Arabidopsis thaliana Proline--tRNA ligase, cytoplasmic (At3g62120)

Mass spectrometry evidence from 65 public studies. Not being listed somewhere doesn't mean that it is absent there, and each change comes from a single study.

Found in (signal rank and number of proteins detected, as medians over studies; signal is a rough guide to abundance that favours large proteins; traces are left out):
  cell suspension culture	rank 140 of 4800 (1 study)
  mature pollen	rank 250 of 3700 (1 study)
  leaf epidermis	rank 270 of 3700 (1 study)
  leaf epidermis (Arabidopsis thaliana with Fusarium graminearum)	rank 430 of 3600 (1 study)
  cultured cells	rank 420 of 3500 (3 studies, 110 to 1000)
  root	rank 550 of 5700 (6 studies, 410 to 920)
  whole plant	rank 570 of 4500 (4 studies, 310 to 1200)
  dry seed	rank 540 of 2800 (1 study)
  seedling	rank 680 of 3900 (20 studies, middle half 590 to 900)
  shoot	rank 900 of 4400 (5 studies, 480 to 1200)
  leaf	rank 690 of 2500 (13 studies, middle half 600 to 1000)
  rosette	rank 840 of 3100 (4 studies, 180 to 1300)
  seedling (Arabidopsis thaliana with Actinacidiphila cocklensis)	rank 740 of 2400 (1 study)
  seedling (Arabidopsis thaliana with Actinacidiphila bryophytorum)	rank 760 of 2400 (1 study)
  seed	rank 700 of 1400 (3 studies, 580 to 790)
  embryo	rank 1300 of 1900 (1 study)

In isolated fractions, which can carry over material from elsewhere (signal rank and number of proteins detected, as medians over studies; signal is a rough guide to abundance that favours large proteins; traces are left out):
  leaf, cell wall	rank 87 of 2300 (1 study)
  cell suspension culture, soluble fraction	rank 180 of 6000 (1 study)
  cotyledon, soluble fraction	rank 220 of 1800 (1 study)
  seed, polysomes	rank 820 of 6400 (1 study)
  seed, monosomes	rank 1200 of 6300 (1 study)
  inflorescence, nuclei-enriched extract	rank 900 of 3200 (1 study)
  cultured cells, clathrin-coated vesicles	rank 1000 of 3400 (1 study)

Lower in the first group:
  72 h vs 48 h after imbibition, in seeds of Arabidopsis thaliana Col-0: 1.8x (n=3)
  carbon starvation vs control with carbon, in Arabidopsis thaliana Col-0 plants: 8.4x (n=4)
  nitrogen starvation vs control with nitrogen, in Arabidopsis thaliana Col-0 plants: 5.2x (n=4)
  carbon starvation vs control with carbon, in atg5 knockout, in Arabidopsis thaliana plants: 2x (n=4)
  nitrogen starvation vs control with nitrogen, in atg5 knockout, in Arabidopsis thaliana plants: 4.8x (n=4); this study has 2 more such comparisons

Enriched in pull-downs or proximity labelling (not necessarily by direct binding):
  AP-3β-GFP pull-down vs GFP alone, in anti-GFP pull-downs from 7-day-old Arabidopsis thaliana seedlings expressing AP-3β-GFP vs anti-GFP pull-downs from 7-day-old Arabidopsis thaliana seedlings expressing GFP: quantified only in AP-3β-GFP (n=2)
  SWP73B-YFP pull-down vs YFP-only control, in anti-GFP pull-downs from three-week-old Arabidopsis thaliana plants: 4.5x (n=6)
  SWP73A-YFP pull-down vs YFP-only control, in anti-GFP pull-downs from three-week-old Arabidopsis thaliana plants: 6.3x (n=6)